## ROM2, RHO1 GDP-GTP exchange protein 2 in Saccharomyces cerevisiae

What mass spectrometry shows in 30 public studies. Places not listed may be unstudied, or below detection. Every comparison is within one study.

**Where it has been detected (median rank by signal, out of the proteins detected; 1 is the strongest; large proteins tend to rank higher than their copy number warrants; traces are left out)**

• cultured cells  no. 2300 of 3800 (17 studies, middle half 1600 to 2500)

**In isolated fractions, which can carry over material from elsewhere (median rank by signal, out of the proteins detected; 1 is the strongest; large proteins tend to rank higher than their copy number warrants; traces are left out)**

• cultured cells, nucleus  no. 630 of 3400 (1 study)

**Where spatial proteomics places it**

• cytosol  yeast cells

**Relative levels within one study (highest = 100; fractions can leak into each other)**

• fractions of cultured cells: ER membranes, Rtn1 immunoisolation 100, carbonate-washed membranes 42, crude membranes 36, whole 20
• fractions of cultured cells: 30 kDa filter retentate 100, 50 kDa filter retentate 50

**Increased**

• Saccharomyces cerevisiae cells; 37 °C for 60 min vs 25 °C, Hsf1-depleted Msn2/4-deleted cells: 2.3x (n=3)
• whole cells of Saccharomyces cerevisiae strain BY4741; oleate vs glucose as carbon source: 2.3x (n=4)

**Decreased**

• mitochondria isolated from Saccharomyces cerevisiae YPH499 cells; 37 °C vs 23 °C in wild type: 1.8x (n=4)

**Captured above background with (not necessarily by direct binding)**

• anti-HA pull-downs from Saccharomyces cerevisiae cell lysates; HA-PUB1 WT pull-down vs background control pull-down: 5.4x (n=5)
• pull-downs with DNA baits from soluble protein extracts of telomerase-negative (tlc1) Saccharomyces cerevisiae cells at senescence; telomeric DNA bait vs control DNA bait pull-down: 5.8x (n=4)
• TAP pull-downs from Saccharomyces cerevisiae BY4741 cells grown in YPD; Prp43-TAP pull-down vs untagged control pull-down: quantified only in Prp43-TAP (n=4)
• anti-FLAG pull-downs from Saccharomyces cerevisiae cells; FLAG-tagged Jlp2 pull-down vs HA-tagged Jlp2 control: quantified only in Jlp2-FLAG (n=4)

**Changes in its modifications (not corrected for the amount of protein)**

• S144 phosphorylation (P51862): Saccharomyces cerevisiae BY4741 cells; starvation vs exponential growth: 1.8x higher (n=2)
• S182 phosphorylation (P51862): Saccharomyces cerevisiae cells grown in SD medium; 8 days of starvation vs exponential growth, both untreated: quantified only in day 8 untreated (n=3)
• S182 phosphorylation (P51862): Saccharomyces cerevisiae wild-type cells grown in synthetic dextrose complete medium; nitrogen starvation vs exponential growth, wild type: 3.2x lower (n=6)
• S182 phosphorylation (P51862): Saccharomyces cerevisiae BY4741 cells; starvation vs exponential growth: 20x higher (n=2)
• S193 phosphorylation (P51862): Saccharomyces cerevisiae cells grown in SD medium; 8 days of starvation vs exponential growth, both untreated: quantified only in day 8 untreated (n=3)
• S207 phosphorylation (P51862): Saccharomyces cerevisiae cells grown in SD medium; heat shock vs exponential growth, both untreated: 7.4x lower (n=3)
• S207 phosphorylation (P51862): Saccharomyces cerevisiae wild-type cells grown in synthetic dextrose complete medium; nitrogen starvation vs exponential growth, wild type: 1.6x higher (n=6)
• S207 phosphorylation (P51862): Saccharomyces cerevisiae BY4741 cells; starvation vs exponential growth: 2.7x higher (n=2)
• S212 phosphorylation (P51862): Saccharomyces cerevisiae wild-type cells grown in synthetic dextrose complete medium; nitrogen starvation vs exponential growth, wild type: 1.7x lower (n=6)
• S223 phosphorylation (P51862): Saccharomyces cerevisiae cells grown in SD medium; 8 days of starvation vs exponential growth, both untreated: quantified only in day 8 untreated (n=3)
• S223 phosphorylation (P51862): Saccharomyces cerevisiae BY4741 cells; starvation vs exponential growth: 16x lower (n=2)
• S289 phosphorylation (P51862): Saccharomyces cerevisiae wild-type cells grown in synthetic dextrose complete medium; nitrogen starvation vs exponential growth, wild type: 1.5x lower (n=6)
• S291 phosphorylation (P51862): Saccharomyces cerevisiae BY4741 cells; starvation vs exponential growth: 3x lower (n=2)
• S294 phosphorylation (P51862): Saccharomyces cerevisiae wild-type cells grown in synthetic dextrose complete medium; nitrogen starvation vs exponential growth, wild type: 1.9x lower (n=6)
• S302 phosphorylation (P51862): Saccharomyces cerevisiae wild-type cells grown in synthetic dextrose complete medium; nitrogen starvation vs exponential growth, wild type: 3.8x lower (n=6)
• S303 phosphorylation (P51862): Saccharomyces cerevisiae wild-type cells grown in synthetic dextrose complete medium; nitrogen starvation vs exponential growth, wild type: 2.8x lower (n=6)
• S36 phosphorylation (P51862): Saccharomyces cerevisiae cells grown in SD medium; 8 days of starvation vs exponential growth, both untreated: quantified only in day 8 untreated (n=3)
• S383 phosphorylation (P51862): Saccharomyces cerevisiae cells grown in SD medium; 8 days of starvation vs exponential growth, both untreated: 3.5x higher (n=3)
• S388 phosphorylation (P51862): Saccharomyces cerevisiae wild-type cells grown in synthetic dextrose complete medium; nitrogen starvation vs exponential growth, wild type: 1.7x lower (n=6)
• S388 phosphorylation (P51862): Saccharomyces cerevisiae BY4741 cells; starvation vs exponential growth: 4.5x higher (n=2)
• S566 phosphorylation (P51862): Saccharomyces cerevisiae wild-type cells grown in synthetic dextrose complete medium; nitrogen starvation vs exponential growth, wild type: 2x lower (n=6)
• S628 phosphorylation (P51862): Saccharomyces cerevisiae cells grown in synthetic dextrose complete medium; rapamycin for 1 h vs untreated, in npr1 deletion cells: 1.5x higher (n=3)
• S628 phosphorylation (P51862): Saccharomyces cerevisiae cells grown in SD medium; 8 days of starvation vs exponential growth, both untreated: 2.4x lower (n=3)
• T183 phosphorylation (P51862): Saccharomyces cerevisiae wild-type cells grown in synthetic dextrose complete medium; nitrogen starvation vs exponential growth, wild type: 3x lower (n=6)
• T210 phosphorylation (P51862): Saccharomyces cerevisiae wild-type cells grown in synthetic dextrose complete medium; nitrogen starvation vs exponential growth, wild type: 1.6x lower (n=6)
• T215 phosphorylation (P51862): Saccharomyces cerevisiae wild-type cells grown in synthetic dextrose complete medium; nitrogen starvation vs exponential growth, wild type: 2.4x lower (n=6)
• T216 phosphorylation (P51862): Saccharomyces cerevisiae cells grown in SD medium; heat shock vs exponential growth, both untreated: quantified only in heat shock untreated (n=3)
• T216 phosphorylation (P51862): Saccharomyces cerevisiae wild-type cells grown in synthetic dextrose complete medium; nitrogen starvation vs exponential growth, wild type: 2.5x lower (n=6)
• T387 phosphorylation (P51862): Saccharomyces cerevisiae wild-type cells grown in synthetic dextrose complete medium; nitrogen starvation vs exponential growth, wild type: 1.8x lower (n=6)
• T398 phosphorylation (P51862): Saccharomyces cerevisiae wild-type cells grown in synthetic dextrose complete medium; nitrogen starvation vs exponential growth, wild type: 1.8x lower (n=6)